**Protein changes from alternative oxidase expression in COX6B1-knockout human HEK293 cells (1 to 149 of 299)**

HEK293 cells lacking the complex IV subunit COX6B1 were stably transfected with an alternative oxidase (AOX) from Aspergillus nidulans and selected with G418. AOX oxidises ubiquinol with oxygen and restores electron flow through the upper respiratory chain without pumping protons. These cells were compared with the untransfected knockout.

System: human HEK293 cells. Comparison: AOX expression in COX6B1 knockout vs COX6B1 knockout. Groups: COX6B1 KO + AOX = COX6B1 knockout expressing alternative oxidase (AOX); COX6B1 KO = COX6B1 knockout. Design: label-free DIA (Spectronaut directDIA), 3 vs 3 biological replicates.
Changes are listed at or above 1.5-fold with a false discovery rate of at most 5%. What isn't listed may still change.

Of 6923 proteins compared, 244 were higher and 55 lower in “COX6B1 KO + AOX” than in “COX6B1 KO”.

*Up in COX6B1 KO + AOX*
MT-CO2 (Cytochrome c oxidase subunit 2): 65x; NDUFA7 (NADH dehydrogenase [ubiquinone] 1 alpha subcomplex subunit 7): 4.9x; SPINT2 (Kunitz-type protease inhibitor 2): 4.8x; ANKRD39 (Ankyrin repeat domain-containing protein 39): 4.6x; MT-CO3 (Cytochrome c oxidase subunit 3): 4.5x; IFITM3 (Interferon-induced transmembrane protein 3): 4.2x; NDUFB8 (NADH dehydrogenase [ubiquinone] 1 beta subcomplex subunit 8, mitochondrial): 4.2x; COX7C (Cytochrome c oxidase subunit 7C, mitochondrial): 4x; NDUFS4 (NADH dehydrogenase [ubiquinone] iron-sulfur protein 4, mitochondrial): 3.9x; HLA-C (HLA class I histocompatibility antigen, C alpha chain): 3.8x; CRYAB (Alpha-crystallin B chain): 3.7x; NDUFS1 (NADH-ubiquinone oxidoreductase 75 kDa subunit, mitochondrial): 3.6x; NDUFV1 (NADH dehydrogenase [ubiquinone] flavoprotein 1, mitochondrial): 3.6x; NDFIP2 (NEDD4 family-interacting protein 2): 3.5x; COX19 (Cytochrome c oxidase assembly protein COX19): 3.5x; NDUFV3 (NADH dehydrogenase [ubiquinone] flavoprotein 3, mitochondrial): 3.5x; TMEM59 (Transmembrane protein 59): 3.4x; NDUFB9 (NADH dehydrogenase [ubiquinone] 1 beta subcomplex subunit 9): 3.3x; COX6C (Cytochrome c oxidase subunit 6C): 3.3x; FADS1 (Acyl-CoA (8-3)-desaturase): 3.2x; NDUFA4 (Cytochrome c oxidase subunit NDUFA4): 3.2x; PCLAF (PCNA-associated factor): 3.2x; GRN (Progranulin): 3.1x; TTYH3 (Protein tweety homolog 3): 3.1x; NDUFA12 (NADH dehydrogenase [ubiquinone] 1 alpha subcomplex subunit 12): 3x; MANSC1 (MANSC domain-containing protein 1): 3x; RNF149 (E3 ubiquitin-protein ligase RNF149): 3x; ITM2B (Integral membrane protein 2B): 3x; POMT2 (Protein O-mannosyl-transferase 2): 3x.
MT-ND4 (NADH-ubiquinone oxidoreductase chain 4): 3x; NDUFS6 (NADH dehydrogenase [ubiquinone] iron-sulfur protein 6, mitochondrial): 3x; NDUFB4 (NADH dehydrogenase [ubiquinone] 1 beta subcomplex subunit 4): 2.9x; ITM2C (Integral membrane protein 2C): 2.9x; UBE2L6 (Ubiquitin/ISG15-conjugating enzyme E2 L6): 2.9x; ERAL1 (GTPase Era, mitochondrial): 2.8x; COX5B (Cytochrome c oxidase subunit 5B, mitochondrial): 2.7x; TSPAN6 (Tetraspanin-6): 2.7x; ATF6 (Cyclic AMP-dependent transcription factor ATF-6 alpha): 2.7x; FAM193B (Protein FAM193B): 2.7x; BACE2 (Beta-secretase 2): 2.7x; DLD (Dihydrolipoyl dehydrogenase, mitochondrial): 2.7x; NDUFV2 (NADH dehydrogenase [ubiquinone] flavoprotein 2, mitochondrial): 2.7x; COL6A2 (Collagen alpha-2(VI) chain): 2.6x; APLP2 (Amyloid beta precursor like protein 2): 2.6x; GNG5 (Guanine nucleotide-binding protein G(I)/G(S)/G(O) subunit gamma-5): 2.6x; COX7A2 (Cytochrome c oxidase subunit 7A2, mitochondrial): 2.6x; HVCN1 (Voltage-gated hydrogen channel 1): 2.5x; NDUFB1 (NADH dehydrogenase [ubiquinone] 1 beta subcomplex subunit 1): 2.4x; PARP4 (Protein mono-ADP-ribosyltransferase PARP4): 2.4x; FTH1 (Ferritin heavy chain): 2.4x; MFGE8 (Lactadherin): 2.4x; C4A (Complement C4-A): 2.4x; NDFIP1 (NEDD4 family-interacting protein 1): 2.4x; EDIL3 (EGF-like repeat and discoidin I-like domain-containing protein 3): 2.4x; MT-ND1 (NADH-ubiquinone oxidoreductase chain 1): 2.4x; NDUFA13 (NADH dehydrogenase [ubiquinone] 1 alpha subcomplex subunit 13): 2.3x; NDUFC2 (NADH dehydrogenase [ubiquinone] 1 subunit C2): 2.3x; CREG1 (Protein CREG1): 2.3x.
CALCOCO2 (Calcium-binding and coiled-coil domain-containing protein 2): 2.3x; TMEM185B (Transmembrane protein 185B): 2.3x; FTL (Ferritin light chain): 2.3x; QPRT (Nicotinate-nucleotide pyrophosphorylase [carboxylating]): 2.2x; FAR2 (Fatty acyl-CoA reductase 2): 2.2x; GINM1 (Glycoprotein integral membrane protein 1): 2.2x; NEU1 (Sialidase-1): 2.2x; NEO1 (Neogenin): 2.2x; NDUFB5 (NADH dehydrogenase [ubiquinone] 1 beta subcomplex subunit 5, mitochondrial): 2.2x; TAX1BP1 (Tax1-binding protein 1): 2.2x; EFNA5 (Ephrin-A5): 2.2x; GPNMB (Transmembrane glycoprotein NMB): 2.1x; NDUFA6 (NADH dehydrogenase [ubiquinone] 1 alpha subcomplex subunit 6): 2.1x; SLIT2 (Slit homolog 2 protein): 2.1x; GPC3 (Glypican-3): 2.1x; PLD3 (5'-3' exonuclease PLD3): 2.1x; MGMT (Methylated-DNA--protein-cysteine methyltransferase): 2.1x; OCIAD2 (OCIA domain-containing protein 2): 2.1x; HLA-B (HLA class I histocompatibility antigen, B alpha chain): 2.1x; APOE (Apolipoprotein E): 2.1x; PLXNA3 (Plexin-A3): 2.1x; GPC1 (Glypican-1): 2.1x; PAM (Peptidyl-glycine alpha-amidating monooxygenase): 2.1x; LEPR (Leptin receptor): 2.1x; CHSY3 (Chondroitin sulfate synthase 3): 2.1x; NDUFS5 (NADH dehydrogenase [ubiquinone] iron-sulfur protein 5): 2x; NDUFA10 (NADH dehydrogenase [ubiquinone] 1 alpha subcomplex subunit 10, mitochondrial): 2x; NDUFA2 (NADH dehydrogenase [ubiquinone] 1 alpha subcomplex subunit 2): 2x; FREM2 (FRAS1-related extracellular matrix protein 2): 2x.
MT-ND2 (NADH-ubiquinone oxidoreductase chain 2): 2x; NDUFB7 (NADH dehydrogenase [ubiquinone] 1 beta subcomplex subunit 7): 2x; STEAP2 (Metalloreductase STEAP2): 2x; NDUFC1 (NADH dehydrogenase [ubiquinone] 1 subunit C1, mitochondrial): 2x; LGALS8 (Galectin-8): 2x; SPARC (SPARC): 2x; ROBO1 (Roundabout homolog 1): 2x.

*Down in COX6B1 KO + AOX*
ENPEP (Glutamyl aminopeptidase): 3.6x; KHDRBS3 (KH domain-containing, RNA-binding, signal transduction-associated protein 3): 3.3x; ALAS1 (5-aminolevulinate synthase, non-specific, mitochondrial): 2.7x; PDSS1 (All trans-polyprenyl-diphosphate synthase PDSS1): 2.6x; SLC7A5 (Large neutral amino acids transporter small subunit 1): 2.6x; H2AC4/H2AC25 (Histone H2A type 1-B/E): 2.4x; ALKBH2 (DNA oxidative demethylase ALKBH2): 2.3x; NDRG1 (Protein NDRG1): 2.3x; PYCR1 (Pyrroline-5-carboxylate reductase 1, mitochondrial): 2.3x; GPT2 (Alanine aminotransferase 2): 2.2x; COQ10B (Coenzyme Q-binding protein COQ10 homolog B, mitochondrial): 2.2x; CCN1 (CCN family member 1): 2.1x; NCBP2AS2 (Protein NCBP2AS2): 2x; FOSL2 (Fos-related antigen 2): 2x; ATF3 (Cyclic AMP-dependent transcription factor ATF-3): 2x.
CYP2S1 (Cytochrome P450 2S1): 1.9x; JUN (Transcription factor Jun): 1.9x; PSAT1 (Phosphoserine aminotransferase): 1.9x; ASNS (Asparagine synthetase [glutamine-hydrolyzing]): 1.8x; SDHAF2 (Succinate dehydrogenase assembly factor 2, mitochondrial): 1.8x; ISL2 (Insulin gene enhancer protein ISL-2): 1.8x; COQ8B (Atypical kinase COQ8B, mitochondrial): 1.8x; CDC42EP1 (Cdc42 effector protein 1): 1.8x; TPX2 (Targeting protein for Xklp2): 1.7x; IFRD1 (Interferon-related developmental regulator 1): 1.7x; MAFK (Transcription factor MafK): 1.7x; EIF4EBP1 (Eukaryotic translation initiation factor 4E-binding protein 1): 1.7x; SQLE (Squalene monooxygenase): 1.7x; TRPM4 (Transient receptor potential cation channel subfamily M member 4): 1.7x; ACOX3 (Peroxisomal acyl-coenzyme A oxidase 3): 1.7x.
CHPT1 (Cholinephosphotransferase 1): 1.7x; GRPEL2 (GrpE protein homolog 2, mitochondrial): 1.6x; HOXD13 (Homeobox protein Hox-D13): 1.6x; SLC3A2 (Amino acid transporter heavy chain SLC3A2): 1.6x; MRS2 (Magnesium transporter MRS2 homolog, mitochondrial): 1.6x; CCDC86 (Coiled-coil domain-containing protein 86): 1.6x; LGMN (Legumain): 1.6x; SNTB1 (Beta-1-syntrophin): 1.6x; KIF22 (Kinesin-like protein KIF22): 1.6x; TMEM161A (Transmembrane protein 161A): 1.6x; ASS1 (Argininosuccinate synthase): 1.6x; INCENP (Inner centromere protein): 1.6x; FCF1 (rRNA-processing protein FCF1 homolog): 1.6x; CDCA8 (Borealin): 1.6x; PLCB4 (1-phosphatidylinositol 4,5-bisphosphate phosphodiesterase beta-4): 1.6x.
EPPK1 (Epiplakin): 1.6x; PIMREG (Protein PIMREG): 1.5x; TOP2A (DNA topoisomerase 2-alpha): 1.5x; CCDC59 (Thyroid transcription factor 1-associated protein 26): 1.5x; KCTD15 (BTB/POZ domain-containing protein KCTD15): 1.5x; GPATCH4 (G patch domain-containing protein 4): 1.5x; SRFBP1 (Serum response factor-binding protein 1): 1.5x; UTP14A (U3 small nucleolar RNA-associated protein 14 homolog A): 1.5x; CTH (Cystathionine gamma-lyase): 1.5x; DCAF13 (DDB1- and CUL4-associated factor 13): 1.5x.

Complex IV and complex I subunits are higher with AOX, including MT-CO2 at 65-fold, which points to partial recovery of respiratory chain assembly. ATF3, JUN, ASNS and PSAT1 are lower, suggesting some relief of the cellular stress program, and FADS1 is higher. The AOX line was selected separately as a stable transfectant, and the fungal AOX protein itself would not be found in a search against human sequences.